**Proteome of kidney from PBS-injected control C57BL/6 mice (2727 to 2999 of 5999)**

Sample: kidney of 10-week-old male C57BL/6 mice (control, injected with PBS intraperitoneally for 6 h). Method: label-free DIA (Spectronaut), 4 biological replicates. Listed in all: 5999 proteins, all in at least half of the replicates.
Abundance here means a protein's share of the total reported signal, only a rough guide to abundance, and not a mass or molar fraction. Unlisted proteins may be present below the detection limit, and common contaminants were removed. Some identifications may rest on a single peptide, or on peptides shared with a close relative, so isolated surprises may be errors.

2727. Large ribosomal subunit protein mL45 (Mrpl45): 21 ppm
2728. Delta(24)-sterol reductase (Dhcr24): 21 ppm
2729. FACT complex subunit SSRP1 (Ssrp1): 21 ppm
2730. Huntingtin (Htt): 21 ppm
2731. Ras-related protein Rab-11A (Rab11a): 21 ppm
2732. Reticulocalbin-1 (Rcn1): 21 ppm
2733. RNA 3'-terminal phosphate cyclase (RtcA): 21 ppm
2734. Ras-related GTP-binding protein C (Rragc): 21 ppm
2735. Translin-associated protein X (Tsnax): 21 ppm
2736. Chromodomain-helicase-DNA-binding protein 4 (Chd4): 21 ppm
2737. Cell adhesion molecule 1 (Cadm1): 21 ppm
2738. Scm-like with four MBT domains protein 1 (Sfmbt1): 21 ppm
2739. Stromal cell-derived factor 2-like protein 1 (Sdf2l1): 21 ppm
2740. Lanosterol synthase (Lss): 20 ppm
2741. Serine/threonine-protein kinase N2 (Pkn2): 20 ppm
2742. Kinesin-like protein KIF2A (Kif2a): 20 ppm
2743. Protein scribble homolog (Scrib): 20 ppm
2744. Trafficking protein particle complex subunit 4 (Trappc4): 20 ppm
2745. 6-pyruvoyl tetrahydrobiopterin synthase (Pts): 20 ppm
2746. Fatty acid desaturase 3 (Fads3): 20 ppm
2747. Dystrobrevin beta (Dtnb/Dtna): 20 ppm
2748. UAP56-interacting factor (Fyttd1): 20 ppm
2749. Mitochondrial ornithine transporter 1 (Slc25a15): 20 ppm
2750. Signal recognition particle 14 kDa protein (Srp14): 20 ppm
2751. Leucine-rich repeat-containing protein 40 (Lrrc40): 20 ppm
2752. Arfaptin-2 (Arfip2): 20 ppm
2753. Sulfotransferase 1A1 (Sult1a1): 20 ppm
2754. Glycolipid transfer protein (Gltp): 20 ppm
2755. Peptidyl-prolyl cis-trans isomerase H (Ppih): 20 ppm
2756. Ceramide synthase 2 (Cers2): 20 ppm
2757. Hexokinase HKDC1 (Hkdc1): 20 ppm
2758. ATPase WRNIP1 (Wrnip1): 20 ppm
2759. Formin-binding protein 1-like (Fnbp1l): 20 ppm
2760. Cysteine-rich PDZ-binding protein (Cript): 20 ppm
2761. Exocyst complex component 4 (Exoc4): 20 ppm
2762. Ras-interacting protein 1 (Rasip1): 20 ppm
2763. Signal recognition particle receptor subunit beta (Srprb): 20 ppm
2764. COMM domain-containing protein 5 (Commd5): 20 ppm
2765. Large ribosomal subunit protein mL54 (Mrpl54): 20 ppm
2766. U2 snRNP-associated SURP motif-containing protein (U2surp): 20 ppm
2767. Inactive hydroxysteroid dehydrogenase-like protein 1 (Hsdl1): 20 ppm
2768. Cadherin-5 (Cdh5): 20 ppm
2769. Kinesin-like protein KIF1B (Kif1b): 20 ppm
2770. Spondin-1 (Spon1): 20 ppm
2771. U4/U6 small nuclear ribonucleoprotein Prp31 (Prpf31): 20 ppm
2772. COP9 signalosome complex subunit 7a (Cops7a): 20 ppm
2773. Transcriptional repressor protein YY1 (Yy1): 20 ppm
2774. Pancreatic triacylglycerol lipase (Pnlip): 20 ppm
2775. Intermembrane lipid transfer protein VPS13C (Vps13c): 20 ppm
2776. RNA-binding protein 25 (Rbm25): 20 ppm
2777. Ectonucleotide pyrophosphatase/phosphodiesterase family member 5 (Enpp5): 20 ppm
2778. Glutamyl-tRNA(Gln) amidotransferase subunit B, mitochondrial (Gatb): 20 ppm
2779. Peroxisomal membrane protein 11C (Pex11g): 20 ppm
2780. High mobility group nucleosome-binding domain-containing protein 5 (Hmgn5): 20 ppm
2781. Bax inhibitor 1 (Tmbim6): 20 ppm
2782. Cingulin (Cgn): 20 ppm
2783. Ceramide transfer protein (Cert1): 20 ppm
2784. Tyrosine-protein kinase Lyn (Lyn): 20 ppm
2785. Ankyrin repeat and MYND domain-containing protein 2 (Ankmy2): 20 ppm
2786. Protein Hook homolog 1 (Hook1): 20 ppm
2787. DCC-interacting protein 13-beta (Appl2): 20 ppm
2788. Ubiquitin carboxyl-terminal hydrolase 2 (Usp2): 20 ppm
2789. Glycosylated lysosomal membrane protein (Glmp): 20 ppm
2790. Extracellular calcium-sensing receptor (Casr): 20 ppm
2791. Sorting nexin-17 (Snx17): 20 ppm
2792. Melanoma inhibitory activity protein 2 (Mia2): 20 ppm
2793. Prominin-2 (Prom2): 20 ppm
2794. Complex I assembly factor TIMMDC1, mitochondrial (Timmdc1): 20 ppm
2795. Ubiquinol-cytochrome c reductase complex assembly factor 1 (Uqcc1): 20 ppm
2796. Transforming growth factor beta-1-induced transcript 1 protein (Tgfb1i1): 20 ppm
2797. Dual specificity mitogen-activated protein kinase kinase 6 (Map2k6): 20 ppm
2798. Mannosyl-oligosaccharide 1,2-alpha-mannosidase IA (Man1a1): 20 ppm
2799. Proton-coupled zinc antiporter SLC30A9, mitochondrial (Slc30a9): 20 ppm
2800. Extended synaptotagmin-2 (Esyt2): 20 ppm
2801. Ig kappa chain V-II region 17S29.1 (P03976): 20 ppm
2802. Carboxypeptidase N catalytic chain (Cpn1): 20 ppm
2803. Glutathione S-transferase LANCL1 (Lancl1): 20 ppm
2804. Endophilin-B1 (Sh3glb1): 20 ppm
2805. Prolyl 4-hydroxylase subunit alpha-1 (P4ha1): 20 ppm
2806. NADH-cytochrome b5 reductase 1 (Cyb5r1): 19 ppm
2807. Platelet endothelial cell adhesion molecule (Pecam1): 19 ppm
2808. Actin-histidine N-methyltransferase (Setd3): 19 ppm
2809. Rap1 GTPase-activating protein 1 (Rap1gap): 19 ppm
2810. Peroxisomal targeting signal 1 receptor (Pex5): 19 ppm
2811. Serine/threonine-protein phosphatase 2A 56 kDa regulatory subunit alpha isoform (Ppp2r5a): 19 ppm
2812. Cullin-1 (Cul1): 19 ppm
2813. Proline-, glutamic acid- and leucine-rich protein 1 (Pelp1): 19 ppm
2814. Synergin gamma (Synrg): 19 ppm
2815. Protein flightless-1 homolog (Flii): 19 ppm
2816. Cleavage and polyadenylation specificity factor subunit 7 (Cpsf7): 19 ppm
2817. NLR family member X1 (Nlrx1): 19 ppm
2818. AP-1 complex subunit sigma-3 (Ap1s3): 19 ppm
2819. Solute carrier family 25 member 16 (Slc25a16): 19 ppm
2820. Neutral amino acid transporter B(0) (Slc1a5): 19 ppm
2821. Olfactomedin-like protein 3 (Olfml3): 19 ppm
2822. Small ribosomal subunit protein uS12 (Rps23): 19 ppm
2823. E3 ubiquitin-protein ligase Itchy (Itch): 19 ppm
2824. Ubiquitin-like protein 4A (Ubl4a): 19 ppm
2825. Protein rogdi homolog (Rogdi): 19 ppm
2826. Ras-related protein Rab-35 (Rab35): 19 ppm
2827. SNW domain-containing protein 1 (Snw1): 19 ppm
2828. ADP-ribose pyrophosphatase, mitochondrial (Nudt9): 19 ppm
2829. Serine/threonine-protein kinase Sgk2 (Sgk2): 19 ppm
2830. Arginyl-tRNA--protein transferase 1 (Ate1): 19 ppm
2831. Holocytochrome c-type synthase (Hccs): 19 ppm
2832. Interferon-activable protein 211 (Ifi211): 19 ppm
2833. Striatin-3 (Strn3): 19 ppm
2834. Polypeptide N-acetylgalactosaminyltransferase 2 (Galnt2): 19 ppm
2835. Monocarboxylate transporter 10 (Slc16a10): 19 ppm
2836. Protein 4.2 (Epb42): 19 ppm
2837. Transport and Golgi organization 2 homolog (Tango2): 19 ppm
2838. G-rich sequence factor 1 (Grsf1): 19 ppm
2839. Brefeldin A-inhibited guanine nucleotide-exchange protein 2 (Arfgef2): 19 ppm
2840. Large ribosomal subunit protein uL23m (Mrpl23): 19 ppm
2841. Serine/threonine-protein kinase N1 (Pkn1): 19 ppm
2842. Cathepsin E (Ctse): 19 ppm
2843. Protein farnesyltransferase subunit beta (Fntb): 19 ppm
2844. Placenta-specific protein 9 (Plac9): 19 ppm
2845. Protein TANC1 (Tanc1): 19 ppm
2846. DNA-directed RNA polymerase II subunit RPB3 (Polr2c): 19 ppm
2847. Cullin-4B (Cul4b): 19 ppm
2848. Peroxisomal N(1)-acetyl-spermine/spermidine oxidase (Paox): 19 ppm
2849. Major urinary protein 3 (Mup3): 19 ppm
2850. Dihydroorotate dehydrogenase (quinone), mitochondrial (Dhodh): 19 ppm
2851. Mitochondrial antiviral-signaling protein (Mavs): 19 ppm
2852. Ubiquitin-conjugating enzyme E2 G2 (Ube2g2): 19 ppm
2853. SUN domain-containing protein 2 (Sun2): 19 ppm
2854. Fibrillin-1 (Fbn1): 19 ppm
2855. Protein PML (Pml): 19 ppm
2856. Ras-related protein Rab-27A (Rab27a): 19 ppm
2857. ATP-dependent RNA helicase DDX42 (Ddx42): 19 ppm
2858. Phosphomannomutase 1 (Pmm1): 19 ppm
2859. RNA-binding protein 39 (Rbm39): 19 ppm
2860. Embigin (Emb): 19 ppm
2861. Parkinson disease protein 7 homolog (Park7): 19 ppm
2862. Chloride channel CLIC-like protein 1 (Clcc1): 19 ppm
2863. Protein unc-45 homolog A (Unc45a): 19 ppm
2864. Arf-GAP domain and FG repeat-containing protein 2 (Agfg2): 19 ppm
2865. SH2/SH3 adapter protein Nck1 (Nck1): 19 ppm
2866. Cdc42-interacting protein 4 (Trip10): 19 ppm
2867. Versican core protein (Vcan): 19 ppm
2868. DAZ-associated protein 1 (Dazap1): 19 ppm
2869. Serine/arginine-rich splicing factor 6 (Srsf6): 19 ppm
2870. APOBEC1 complementation factor (A1cf): 19 ppm
2871. Thiamine-triphosphatase (Thtpa): 19 ppm
2872. Disintegrin and metalloproteinase domain-containing protein 17 (Adam17): 19 ppm
2873. tRNA methyltransferase 10 homolog C (Trmt10c): 19 ppm
2874. DDRGK domain-containing protein 1 (Ddrgk1): 19 ppm
2875. Transforming growth factor-beta-induced protein ig-h3 (Tgfbi): 19 ppm
2876. Small COPII coat GTPase SAR1A (Sar1a): 19 ppm
2877. Protein adenylyltransferase SelO, mitochondrial (Selenoo): 19 ppm
2878. Ral GTPase-activating protein subunit alpha-2 (Ralgapa2): 19 ppm
2879. KN motif and ankyrin repeat domain-containing protein 2 (Kank2): 19 ppm
2880. Thymocyte nuclear protein 1 (Thyn1): 19 ppm
2881. Putative RNA-binding protein Luc7-like 1 (Luc7l): 19 ppm
2882. Thioredoxin reductase 2, mitochondrial (Txnrd2): 19 ppm
2883. Kynurenine--oxoglutarate transaminase 1 (Kyat1): 19 ppm
2884. Endosomal/lysosomal proton channel TMEM175 (Tmem175): 19 ppm
2885. Perilipin-4 (Plin4): 19 ppm
2886. DDB1- and CUL4-associated factor 8 (Dcaf8): 19 ppm
2887. E3 ubiquitin-protein ligase RNF181 (Rnf181): 19 ppm
2888. Transforming growth factor-beta receptor-associated protein 1 (Tgfbrap1): 19 ppm
2889. E3 ubiquitin-protein ligase CHIP (Stub1): 19 ppm
2890. PAT complex subunit CCDC47 (Ccdc47): 19 ppm
2891. Signal transducer and activator of transcription 5B (Stat5b): 19 ppm
2892. Phosphatidylinositol-glycan-specific phospholipase D (Gpld1): 19 ppm
2893. Trafficking protein particle complex subunit 1 (Trappc1): 19 ppm
2894. Programmed cell death protein 4 (Pdcd4): 19 ppm
2895. H-2 class I histocompatibility antigen, Q10 alpha chain (H2-Q10): 19 ppm
2896. Nuclear pore complex protein Nup160 (Nup160): 19 ppm
2897. Fermitin family homolog 1 (Fermt1): 19 ppm
2898. MOB-like protein phocein (Mob4): 19 ppm
2899. Chloride channel protein ClC-Ka (Clcnka): 19 ppm
2900. HCLS1-binding protein 3 (Hs1bp3): 19 ppm
2901. Small ribosomal subunit protein mS39 (Ptcd3): 19 ppm
2902. Ubiquitin carboxyl-terminal hydrolase 39 (Usp39): 19 ppm
2903. ARF GTPase-activating protein GIT2 (Git2): 18 ppm
2904. Proline-rich AKT1 substrate 1 (Akt1s1): 18 ppm
2905. Pyrethroid hydrolase Ces2e (Ces2e): 18 ppm
2906. Splicing factor 45 (Rbm17): 18 ppm
2907. Syntaxin-6 (Stx6): 18 ppm
2908. Cullin-4A (Cul4a): 18 ppm
2909. Voltage-dependent calcium channel subunit alpha-2/delta-1 (Cacna2d1): 18 ppm
2910. COMM domain-containing protein 9 (Commd9): 18 ppm
2911. Acetyl-CoA acetyltransferase, cytosolic (Acat2): 18 ppm
2912. 26S proteasome non-ATPase regulatory subunit 4 (Psmd4): 18 ppm
2913. Nuclear factor 1 C-type (Nfic): 18 ppm
2914. NADH-ubiquinone oxidoreductase chain 2 (mt-Nd2): 18 ppm
2915. Small ribosomal subunit protein mS31 (Mrps31): 18 ppm
2916. Mitochondrial inner membrane m-AAA protease component paraplegin (Spg7): 18 ppm
2917. Nuclear receptor-binding protein (Nrbp1): 18 ppm
2918. WD repeat-containing protein 13 (Wdr13): 18 ppm
2919. Ubiquitin carboxyl-terminal hydrolase 19 (Usp19): 18 ppm
2920. Striatin (Strn): 18 ppm
2921. ADP-ribosylation factor-binding protein GGA2 (Gga2): 18 ppm
2922. Di-N-acetylchitobiase (Ctbs): 18 ppm
2923. Transmembrane protein 229A (Tmem229a): 18 ppm
2924. Mitochondrial import inner membrane translocase subunit Tim29 (Timm29): 18 ppm
2925. Dr1-associated corepressor (Drap1): 18 ppm
2926. Nuclear receptor coactivator 7 (Ncoa7): 18 ppm
2927. Oxidoreductase NAD-binding domain-containing protein 1 (Oxnad1): 18 ppm
2928. General transcription factor 3C polypeptide 4 (Gtf3c4): 18 ppm
2929. Integrin beta-5 (Itgb5): 18 ppm
2930. Plasminogen receptor (KT) (Plgrkt): 18 ppm
2931. ATPase inhibitor, mitochondrial (Atp5if1): 18 ppm
2932. BRI3-binding protein (Bri3bp): 18 ppm
2933. Complement C4-B (C4b): 18 ppm
2934. ER lumen protein-retaining receptor 2 (Kdelr2): 18 ppm
2935. Serum paraoxonase/arylesterase 2 (Pon2): 18 ppm
2936. Conserved oligomeric Golgi complex subunit 7 (Cog7): 18 ppm
2937. Prolyl-tRNA synthetase associated domain-containing protein 1 (Prorsd1): 18 ppm
2938. Cysteine-rich protein 1 (Crip1): 18 ppm
2939. Peroxisomal biogenesis factor 19 (Pex19): 18 ppm
2940. Adenosine 3'-phospho 5'-phosphosulfate transporter 1 (Slc35b2): 18 ppm
2941. Myc box-dependent-interacting protein 1 (Bin1): 18 ppm
2942. CCR4-NOT transcription complex subunit 1 (Cnot1): 18 ppm
2943. COUP transcription factor 2 (Nr2f2): 18 ppm
2944. Mitochondrial fission factor (Mff): 18 ppm
2945. Translocon-associated protein subunit alpha (Ssr1): 18 ppm
2946. Cytochrome P450 2A5 (Cyp2a5): 18 ppm
2947. Nexilin (Nexn): 18 ppm
2948. Transmembrane protein 9B (Tmem9b): 18 ppm
2949. Transferrin receptor protein 1 (Tfrc): 18 ppm
2950. 6-phosphofructo-2-kinase/fructose-2,6-bisphosphatase 2 (Pfkfb2): 18 ppm
2951. Protein S100-A13 (S100a13): 18 ppm
2952. Calcium homeostasis endoplasmic reticulum protein (Cherp): 18 ppm
2953. Solute carrier family 15 member 4 (Slc15a4): 18 ppm
2954. DENN domain-containing protein 4C (Dennd4c): 18 ppm
2955. O-phosphoseryl-tRNA(Sec) selenium transferase (Sepsecs): 18 ppm
2956. Peroxisomal membrane protein PEX14 (Pex14): 18 ppm
2957. Synaptojanin-1 (Synj1): 18 ppm
2958. Solute carrier organic anion transporter family member 2A1 (Slco2a1): 18 ppm
2959. Laminin subunit alpha-1 (Lama1): 18 ppm
2960. Short-chain dehydrogenase/reductase 3 (Dhrs3): 18 ppm
2961. Glycerophosphodiester phosphodiesterase 1 (Gde1): 18 ppm
2962. Integrator complex assembly factor BRAT1 (Brat1): 18 ppm
2963. U8 snoRNA-decapping enzyme (Nudt16): 18 ppm
2964. Transport and Golgi organization protein 1 homolog (Mia3): 18 ppm
2965. Protein NipSnap homolog 1 (Nipsnap1): 18 ppm
2966. Translation factor Guf1, mitochondrial (Guf1): 18 ppm
2967. Double-stranded RNA-binding protein Staufen homolog 1 (Stau1): 18 ppm
2968. Probable E3 ubiquitin-protein ligase IRF2BPL (Irf2bpl): 18 ppm
2969. Ubiquitin carboxyl-terminal hydrolase 15 (Usp15): 18 ppm
2970. 1-phosphatidylinositol 4,5-bisphosphate phosphodiesterase beta-1 (Plcb1): 18 ppm
2971. Carboxypeptidase D (Cpd): 18 ppm
2972. Nuclear cap-binding protein subunit 1 (Ncbp1): 18 ppm
2973. Target of Myb1 membrane trafficking protein (Tom1): 18 ppm
2974. Rho GTPase-activating protein 18 (Arhgap18): 17 ppm
2975. Nuclear pore membrane glycoprotein 210 (Nup210): 17 ppm
2976. Protein MIX23 (Mix23): 17 ppm
2977. Glutathione S-transferase Mu 4 (Gstm4): 17 ppm
2978. Guanylate cyclase soluble subunit alpha-1 (Gucy1a1): 17 ppm
2979. Sodium-coupled monocarboxylate transporter 2 (Slc5a12): 17 ppm
2980. Multidrug resistance-associated protein 1 (Abcc1): 17 ppm
2981. Cohesin subunit SA-1 (Stag1): 17 ppm
2982. ATP-binding cassette sub-family D member 1 (Abcd1): 17 ppm
2983. WD repeat-containing protein 5 (Wdr5): 17 ppm
2984. Epidermal growth factor receptor (Egfr): 17 ppm
2985. MTOR-associated protein MEAK7 (Meak7): 17 ppm
2986. Ras-related protein Rab-24 (Rab24): 17 ppm
2987. Endonuclease domain-containing 1 protein (Endod1): 17 ppm
2988. Uncharacterized protein FLJ45252 homolog (Q6PIU9): 17 ppm
2989. BOS complex subunit TMEM147 (Tmem147): 17 ppm
2990. Glycerol-3-phosphate acyltransferase 1, mitochondrial (Gpam): 17 ppm
2991. Glucosamine 6-phosphate N-acetyltransferase (Gnpnat1): 17 ppm
2992. F-BAR domain only protein 2 (Fcho2): 17 ppm
2993. Small VCP/p97-interacting protein (Svip): 17 ppm
2994. Apolipoprotein C-I (Apoc1): 17 ppm
2995. Charged multivesicular body protein 3 (Chmp3): 17 ppm
2996. Cell growth regulator with EF hand domain protein 1 (Cgref1): 17 ppm
2997. Sodium/calcium exchanger 1 (Slc8a1): 17 ppm
2998. 2-aminoethanethiol dioxygenase (Ado): 17 ppm
2999. Leucine-rich repeat-containing protein 1 (Lrrc1): 17 ppm